**Protein content of human A549 lung epithelial cells, mock-treated or infected with influenza B virus (1 to 266 of 5330)**

A549 cells, a human lung adenocarcinoma line widely used as an alveolar epithelial model, were engineered to express either a tandem-affinity-purification (TAP) tag alone or TAP-tagged SUMO2, a small ubiquitin-like modifier. The cells were grown in light, medium or heavy SILAC media and either mock-treated or infected with influenza B virus, and unpurified whole-cell lysates were analysed. This page pools all of those lysates, so it describes the general protein make-up of the cells, including virus-derived proteins contributed by the infected samples.

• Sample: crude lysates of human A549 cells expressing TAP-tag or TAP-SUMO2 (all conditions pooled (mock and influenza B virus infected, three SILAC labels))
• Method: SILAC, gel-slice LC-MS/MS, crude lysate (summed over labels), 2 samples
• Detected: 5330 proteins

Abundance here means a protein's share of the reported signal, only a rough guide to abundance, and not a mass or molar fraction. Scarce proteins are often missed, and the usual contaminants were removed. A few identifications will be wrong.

1. ACTG1 (Actin, cytoplasmic 2) | 3%
2. NP (Nucleoprotein) from Influenza B virus | 3%
3. FLNA (Filamin-A) | 2.4%
4. ALDH1A1 (Aldehyde dehydrogenase 1A1) | 2.3%
5. KRT18 (Keratin, type I cytoskeletal 18) | 2%
6. HA (Hemagglutinin) from Influenza B virus | 2%
7. PKM (Pyruvate kinase PKM) | 1.6%
8. GAPDH (Glyceraldehyde-3-phosphate dehydrogenase) | 1.6%
9. ANXA2/ANXA2P2 (Annexin A2) | 1.6%
10. KRT8 (Keratin, type II cytoskeletal 8) | 1.5%
11. NS1 (Non-structural protein 1) from Influenza B virus | 1.4%
12. ACTN4 (Alpha-actinin-4) | 1.2%
13. TUBB4B (Tubulin beta-4B chain) | 1.2%
14. AKR1B10 (Aldo-keto reductase family 1 member B10) | 1.1%
15. HSP90AA1 (Heat shock protein HSP 90-alpha) | 1%
16. TUBA1B (Tubulin alpha-1B chain) | 0.97%
17. EEF1A1/EEF1A1P5 (Elongation factor 1-alpha 1) | 0.97%
18. LDHA (L-lactate dehydrogenase A chain) | 0.94%
19. M1 (Matrix protein 1) from Influenza B virus | 0.94%
20. ENO1 (Alpha-enolase) | 0.94%
21. PLEC (Plectin) | 0.92%
22. MYH9 (Myosin-9) | 0.9%
23. FLNB (Filamin-B) | 0.83%
24. G6PD (Glucose-6-phosphate 1-dehydrogenase) | 0.81%
25. ANXA1 (Annexin A1) | 0.78%
26. AKR1B1 (Aldo-keto reductase family 1 member B1) | 0.77%
27. VIM (Vimentin) | 0.74%
28. TKT (Transketolase) | 0.64%
29. CLTC (Clathrin heavy chain 1) | 0.62%
30. TPI1 (Triosephosphate isomerase) | 0.58%
31. HSPA8 (Heat shock cognate 71 kDa protein) | 0.58%
32. EEF2 (Elongation factor 2) | 0.54%
33. ALDOA (Fructose-bisphosphate aldolase A) | 0.53%
34. CFL1 (Cofilin-1) | 0.52%
35. AHNAK (Neuroblast differentiation-associated protein AHNAK) | 0.5%
36. LDHB (L-lactate dehydrogenase B chain) | 0.49%
37. H2BC14/H2BC15/H2BC9/… (Histone H2B type 1-M) | 0.48%
38. AKR1C1 (Aldo-keto reductase family 1 member C1) | 0.45%
39. HSP90AB1 (Heat shock protein HSP 90-beta) | 0.45%
40. PPIA (Peptidyl-prolyl cis-trans isomerase A) | 0.44%
41. YWHAZ (14-3-3 protein zeta/delta) | 0.42%
42. KRT7 (Keratin, type II cytoskeletal 7) | 0.41%
43. PRDX1 (Peroxiredoxin-1) | 0.41%
44. H2AC20/H2AC18 (Histone H2A type 2-C) | 0.41%
45. ALDH3A1 (Aldehyde dehydrogenase, dimeric NADP-preferring) | 0.36%
46. AKR1C3 (Aldo-keto reductase family 1 member C3) | 0.35%
47. GPI (Glucose-6-phosphate isomerase) | 0.34%
48. HSPD1 (60 kDa heat shock protein, mitochondrial) | 0.34%
49. PGD (6-phosphogluconate dehydrogenase, decarboxylating) | 0.32%
50. PA (Polymerase acidic protein) from Influenza B virus | 0.32%
51. FASN (Fatty acid synthase) | 0.32%
52. YWHAE (14-3-3 protein epsilon) | 0.32%
53. PB1 (RNA-directed RNA polymerase catalytic subunit) from Influenza B virus | 0.32%
54. UGDH (UDP-glucose 6-dehydrogenase) | 0.32%
55. H3C15 (Histone H3.2) | 0.31%
56. VCP (Transitional endoplasmic reticulum ATPase) | 0.31%
57. NME2 (Nucleoside diphosphate kinase B) | 0.3%
58. PRKDC (DNA-dependent protein kinase catalytic subunit) | 0.3%
59. NPM1 (Nucleophosmin) | 0.29%
60. PGK1 (Phosphoglycerate kinase 1) | 0.28%
61. TAGLN2 (Transgelin-2) | 0.28%
62. HNRNPA1/HNRNPA1L2 (Heterogeneous nuclear ribonucleoprotein A1) | 0.27%
63. NA (Neuraminidase) from Influenza B virus | 0.26%
64. TUBB (Tubulin beta chain) | 0.26%
65. ACTC1/ACTG2/ACTA1/… (Actin, alpha cardiac muscle 1) | 0.25%
66. SPTAN1 (Spectrin alpha chain, non-erythrocytic 1) | 0.25%
67. DYNC1H1 (Cytoplasmic dynein 1 heavy chain 1) | 0.25%
68. RAN (GTP-binding nuclear protein Ran) | 0.24%
69. EIF5A/EIF5AL1 (Eukaryotic translation initiation factor 5A-1) | 0.24%
70. ACLY (ATP-citrate synthase) | 0.24%
71. YWHAQ (14-3-3 protein theta) | 0.24%
72. HNRNPK (Heterogeneous nuclear ribonucleoprotein K) | 0.24%
73. LMNA (Prelamin-A/C) | 0.23%
74. PB2 (Polymerase basic protein 2) from Influenza B virus | 0.22%
75. SPTBN1 (Spectrin beta chain, non-erythrocytic 1) | 0.22%
76. SLC3A2 (Amino acid transporter heavy chain SLC3A2) | 0.22%
77. HSP90B1 (Endoplasmin) | 0.21%
78. MDH2 (Malate dehydrogenase, mitochondrial) | 0.21%
79. HNRNPU (Heterogeneous nuclear ribonucleoprotein U) | 0.21%
80. NQO1 (NAD(P)H dehydrogenase [quinone] 1) | 0.21%
81. IQGAP1 (Ras GTPase-activating-like protein IQGAP1) | 0.2%
82. PGAM1 (Phosphoglycerate mutase 1) | 0.2%
83. HNRNPA2B1 (Heterogeneous nuclear ribonucleoproteins A2/B1) | 0.2%
84. H3-3A/H3-4/H3-5 (Histone H3.3) | 0.19%
85. SLC25A5 (ADP/ATP translocase 2) | 0.19%
86. KPNB1 (Importin subunit beta-1) | 0.19%
87. GDI2 (Rab GDP dissociation inhibitor beta) | 0.19%
88. EIF4A1 (Eukaryotic initiation factor 4A-I) | 0.19%
89. MSN (Moesin) | 0.18%
90. NCL (Nucleolin) | 0.18%
91. LRPPRC (Leucine-rich PPR motif-containing protein, mitochondrial) | 0.18%
92. ATP5F1B (ATP synthase F(1) complex subunit beta, mitochondrial) | 0.18%
93. TLN1 (Talin-1) | 0.17%
94. RACK1 (Small ribosomal subunit protein RACK1) | 0.17%
95. EEF1G (Elongation factor 1-gamma) | 0.17%
96. VCL (Vinculin) | 0.16%
97. HSPA1A (Heat shock 70 kDa protein 1A/1B) | 0.16%
98. UCHL1 (Ubiquitin carboxyl-terminal hydrolase isozyme L1) | 0.16%
99. RPL4 (Large ribosomal subunit protein uL4) | 0.16%
100. RPS27A (Ubiquitin-ribosomal protein eS31 fusion protein) | 0.16%
101. ACTN1 (Alpha-actinin-1) | 0.16%
102. P4HB (Protein disulfide-isomerase) | 0.15%
103. DHX9 (ATP-dependent RNA helicase A) | 0.15%
104. UBA1 (Ubiquitin-like modifier-activating enzyme 1) | 0.15%
105. RPSA (Small ribosomal subunit protein uS2) | 0.15%
106. RPS3 (Small ribosomal subunit protein uS3) | 0.15%
107. ANXA4 (Annexin A4) | 0.15%
108. ANXA5 (Annexin A5) | 0.14%
109. CSE1L (Exportin-2) | 0.14%
110. YWHAG (14-3-3 protein gamma) | 0.14%
111. RPS4X (Small ribosomal subunit protein eS4, X isoform) | 0.14%
112. HSPA5 (Endoplasmic reticulum chaperone BiP) | 0.14%
113. TGM2 (Protein-glutamine gamma-glutamyltransferase 2) | 0.14%
114. EEF1D (Elongation factor 1-delta) | 0.13%
115. ATP5F1A (ATP synthase F(1) complex subunit alpha, mitochondrial) | 0.13%
116. MYOF (Myoferlin) | 0.13%
117. GSTP1 (Glutathione S-transferase P) | 0.13%
118. TXNRD1 (Thioredoxin reductase 1, cytoplasmic) | 0.12%
119. XRCC5 (X-ray repair cross-complementing protein 5) | 0.12%
120. PRDX6 (Peroxiredoxin-6) | 0.12%
121. PFKP (ATP-dependent 6-phosphofructokinase, platelet type) | 0.12%
122. AHNAK2 (Protein AHNAK2) | 0.12%
123. PABPC1 (Polyadenylate-binding protein 1) | 0.12%
124. HSPB1 (Heat shock protein beta-1) | 0.12%
125. PLS3 (Plastin-3) | 0.11%
126. GANAB (Neutral alpha-glucosidase AB) | 0.11%
127. DSTN (Destrin) | 0.11%
128. DDX5 (Probable ATP-dependent RNA helicase DDX5) | 0.11%
129. PTBP1 (Polypyrimidine tract-binding protein 1) | 0.11%
130. STIP1 (Stress-induced-phosphoprotein 1) | 0.11%
131. CCT2 (T-complex protein 1 subunit beta) | 0.11%
132. EZR (Ezrin) | 0.11%
133. RPL7 (Large ribosomal subunit protein uL30) | 0.11%
134. GCN1 (Stalled ribosome sensor GCN1) | 0.11%
135. PCNA (Proliferating cell nuclear antigen) | 0.11%
136. HSPA9 (Stress-70 protein, mitochondrial) | 0.11%
137. XRCC6 (X-ray repair cross-complementing protein 6) | 0.1%
138. CCT5 (T-complex protein 1 subunit epsilon) | 0.1%
139. H1-3 (Histone H1.3) | 0.1%
140. RPS13 (Small ribosomal subunit protein uS15) | 0.1%
141. TPM1 (Tropomyosin alpha-1 chain) | 0.1%
142. RPS3A (Small ribosomal subunit protein eS1) | 0.1%
143. PDE4D (3',5'-cyclic-AMP phosphodiesterase 4D) | 0.1%
144. AKR1C2 (Aldo-keto reductase family 1 member C2) | 0.1%
145. C1QBP (Complement component 1 Q subcomponent-binding protein, mitochondrial) | 0.1%
146. RPLP0 (Large ribosomal subunit protein uL10) | 0.1%
147. AHCY (Adenosylhomocysteinase) | 0.1%
148. MATR3 (Matrin-3) | 0.099%
149. CANX (Calnexin) | 0.099%
150. RPL5 (Large ribosomal subunit protein uL18) | 0.098%
151. MAP1B (Microtubule-associated protein 1B) | 0.098%
152. CCT3 (T-complex protein 1 subunit gamma) | 0.097%
153. SNRNP200 (U5 small nuclear ribonucleoprotein 200 kDa helicase) | 0.096%
154. HNRNPC (Heterogeneous nuclear ribonucleoproteins C1/C2) | 0.094%
155. PDIA3 (Protein disulfide-isomerase A3) | 0.094%
156. RPS16 (Small ribosomal subunit protein uS9) | 0.094%
157. SFPQ (Splicing factor, proline- and glutamine-rich) | 0.093%
158. HSPA4 (Heat shock 70 kDa protein 4) | 0.093%
159. HNRNPH1 (Heterogeneous nuclear ribonucleoprotein H) | 0.093%
160. NAP1L1 (Nucleosome assembly protein 1-like 1) | 0.092%
161. PARK7 (Parkinson disease protein 7) | 0.091%
162. RPS8 (Small ribosomal subunit protein eS8) | 0.091%
163. DPYSL5 (Dihydropyrimidinase-related protein 5) | 0.091%
164. YWHAB (14-3-3 protein beta/alpha) | 0.09%
165. EPRS1 (Bifunctional glutamate/proline--tRNA ligase) | 0.089%
166. CAND1 (Cullin-associated NEDD8-dissociated protein 1) | 0.089%
167. RPL3 (Large ribosomal subunit protein uL3) | 0.089%
168. EIF3A (Eukaryotic translation initiation factor 3 subunit A) | 0.089%
169. SND1 (Staphylococcal nuclease domain-containing protein 1) | 0.088%
170. MTHFD1 (C-1-tetrahydrofolate synthase, cytoplasmic) | 0.088%
171. KYNU (Kynureninase) | 0.088%
172. CCT8 (T-complex protein 1 subunit theta) | 0.087%
173. CCT4 (T-complex protein 1 subunit delta) | 0.087%
174. TCP1 (T-complex protein 1 subunit alpha) | 0.086%
175. RPS7 (Small ribosomal subunit protein eS7) | 0.086%
176. CLIC1 (Chloride intracellular channel protein 1) | 0.086%
177. PA2G4 (Proliferation-associated protein 2G4) | 0.084%
178. PYGB (Glycogen phosphorylase, brain form) | 0.084%
179. RPS2 (Small ribosomal subunit protein uS5) | 0.082%
180. CCT6A (T-complex protein 1 subunit zeta) | 0.081%
181. PRPF8 (Pre-mRNA-processing-splicing factor 8) | 0.081%
182. TPM3 (Tropomyosin alpha-3 chain) | 0.081%
183. EPHX1 (Epoxide hydrolase 1) | 0.081%
184. PPIB (Peptidyl-prolyl cis-trans isomerase B) | 0.08%
185. SLC25A3 (Solute carrier family 25 member 3) | 0.079%
186. HNRNPL (Heterogeneous nuclear ribonucleoprotein L) | 0.079%
187. ATIC (Bifunctional purine biosynthesis protein ATIC) | 0.078%
188. YBX1 (Y-box-binding protein 1) | 0.078%
189. PHB2 (Prohibitin-2) | 0.077%
190. PSMD2 (26S proteasome non-ATPase regulatory subunit 2) | 0.077%
191. PPP2R1A (Serine/threonine-protein phosphatase 2A 65 kDa regulatory subunit A alpha isoform) | 0.077%
192. TALDO1 (Transaldolase) | 0.077%
193. KCNH4 (Voltage-gated delayed rectifier potassium channel KCNH4) | 0.076%
194. DDX3X/DDX3Y (ATP-dependent RNA helicase DDX3X) | 0.076%
195. TUFM (Elongation factor Tu, mitochondrial) | 0.076%
196. CAPNS1 (Calpain small subunit 1) | 0.075%
197. RPS9 (Small ribosomal subunit protein uS4) | 0.075%
198. CCT7 (T-complex protein 1 subunit eta) | 0.074%
199. RPL6 (Large ribosomal subunit protein eL6) | 0.074%
200. ILF3 (Interleukin enhancer-binding factor 3) | 0.074%
201. AARS1 (Alanine--tRNA ligase, cytoplasmic) | 0.073%
202. HNRNPM (Heterogeneous nuclear ribonucleoprotein M) | 0.072%
203. ARHGDIA (Rho GDP-dissociation inhibitor 1) | 0.072%
204. PHB1 (Prohibitin 1) | 0.072%
205. ATP2A2 (Sarcoplasmic/endoplasmic reticulum calcium ATPase 2) | 0.072%
206. RPL7A (Large ribosomal subunit protein eL8) | 0.071%
207. CALR (Calreticulin) | 0.071%
208. NONO (Non-POU domain-containing octamer-binding protein) | 0.071%
209. AKR1A1 (Aldo-keto reductase family 1 member A1) | 0.071%
210. IPO5 (Importin-5) | 0.071%
211. RPL8 (Large ribosomal subunit protein uL2) | 0.07%
212. IPO7 (Importin-7) | 0.07%
213. PDCD6IP (Programmed cell death 6-interacting protein) | 0.07%
214. VDAC1 (Non-selective voltage-gated ion channel VDAC1) | 0.07%
215. CAD (Multifunctional protein CAD) | 0.069%
216. NAMPT (Nicotinamide phosphoribosyltransferase) | 0.068%
217. PCBP2 (Poly(rC)-binding protein 2) | 0.068%
218. PAICS (Bifunctional phosphoribosylaminoimidazole carboxylase/phosphoribosylaminoimidazole succinocarboxamide synthetase) | 0.068%
219. CAPN2 (Calpain-2 catalytic subunit) | 0.068%
220. FSCN1 (Fascin) | 0.067%
221. EIF4G1 (Eukaryotic translation initiation factor 4 gamma 1) | 0.066%
222. RPS5 (Small ribosomal subunit protein uS7) | 0.066%
223. NNMT (Nicotinamide N-methyltransferase) | 0.065%
224. HMGB1 (High mobility group protein B1) | 0.065%
225. XPO1 (Exportin-1) | 0.065%
226. RPL10A (Large ribosomal subunit protein uL1) | 0.064%
227. MDH1 (Malate dehydrogenase, cytoplasmic) | 0.063%
228. EIF3B (Eukaryotic translation initiation factor 3 subunit B) | 0.063%
229. PPA1 (Inorganic pyrophosphatase) | 0.062%
230. COPA (Coatomer subunit alpha) | 0.062%
231. SET (Protein SET) | 0.062%
232. RNH1 (Ribonuclease inhibitor) | 0.061%
233. ANP32A (Acidic leucine-rich nuclear phosphoprotein 32 family member A) | 0.061%
234. AP2B1 (AP-2 complex subunit beta) | 0.061%
235. H1-4 (Histone H1.4) | 0.061%
236. DDX21 (Nucleolar RNA helicase 2) | 0.061%
237. PDIA4 (Protein disulfide-isomerase A4) | 0.061%
238. IARS1 (Isoleucine--tRNA ligase, cytoplasmic) | 0.06%
239. TPM4 (Tropomyosin alpha-4 chain) | 0.06%
240. TUBB3 (Tubulin beta-3 chain) | 0.06%
241. RPS14 (Small ribosomal subunit protein uS11) | 0.06%
242. GSR (Glutathione reductase, mitochondrial) | 0.06%
243. PDIA6 (Protein disulfide-isomerase A6) | 0.06%
244. RPS18 (Small ribosomal subunit protein uS13) | 0.06%
245. SF3B1 (Splicing factor 3B subunit 1) | 0.06%
246. EEF1B2 (Elongation factor 1-beta) | 0.06%
247. MVP (Major vault protein) | 0.06%
248. TARS1 (Threonine--tRNA ligase 1, cytoplasmic) | 0.06%
249. LASP1 (LIM and SH3 domain protein 1) | 0.059%
250. ANXA3 (Annexin A3) | 0.059%
251. TUBB8 (Tubulin beta-8 chain) | 0.058%
252. CPS1 (Carbamoyl-phosphate synthase [ammonia], mitochondrial) | 0.057%
253. SYNCRIP (Heterogeneous nuclear ribonucleoprotein Q) | 0.057%
254. PSMA7 (Proteasome subunit alpha type-7) | 0.056%
255. NPEPPS (Puromycin-sensitive aminopeptidase) | 0.056%
256. RPS25 (Small ribosomal subunit protein eS25) | 0.056%
257. GOT2 (Aspartate aminotransferase, mitochondrial) | 0.056%
258. PFAS (Phosphoribosylformylglycinamidine synthase) | 0.054%
259. RPL10 (Large ribosomal subunit protein uL16) | 0.054%
260. RPL13 (Large ribosomal subunit protein eL13) | 0.054%
261. EFTUD2 (116 kDa U5 small nuclear ribonucleoprotein component) | 0.054%
262. WDR1 (WD repeat-containing protein 1) | 0.054%
263. G3BP1 (Ras GTPase-activating protein-binding protein 1) | 0.053%
264. H3-7 (Histone H3-7) | 0.053%
265. HSPH1 (Heat shock protein 105 kDa) | 0.053%
266. RBMX (RNA-binding motif protein, X chromosome) | 0.052%

Influenza B nucleoprotein, hemagglutinin, NS1, matrix protein M1 and the polymerase subunit PA rank among the most abundant proteins, showing heavy viral protein production in the infected cells. Alongside cytoskeletal, glycolytic and chaperone proteins, several aldo-keto reductases (AKR1B10, AKR1B1, AKR1C1, AKR1C3), aldehyde dehydrogenases (ALDH1A1, ALDH3A1) and pentose phosphate enzymes (G6PD, TKT, PGD) sit near the top, a detoxification-heavy profile typical of this cell line. The epithelial keratins KRT8, KRT18 and KRT7 are also prominent.